Trypanosoma cruzi Tc00.1047053507053.140 (Uncharacterized protein)

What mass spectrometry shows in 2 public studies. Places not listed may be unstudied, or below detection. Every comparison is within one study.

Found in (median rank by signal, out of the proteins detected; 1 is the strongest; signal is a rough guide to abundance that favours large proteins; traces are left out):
  cultured cells (Trypanosoma cruzi with Rattus norvegicus); #1400 of 3100 (1 study)
  cultured cells; #1400 of 3200 (1 study)
  epimastigotes; #2300 of 7500 (1 study)
  amastigotes; #2800 of 4700 (1 study)

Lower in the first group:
  cell-derived trypomastigotes vs epimastigotes, in Trypanosoma cruzi Sylvio X10 cell culture-derived trypomastigotes from infected H9-C2 cardiomyocyte cultures vs Trypanosoma cruzi Sylvio X10 epimastigotes from axenic culture: 1.5x (n=4)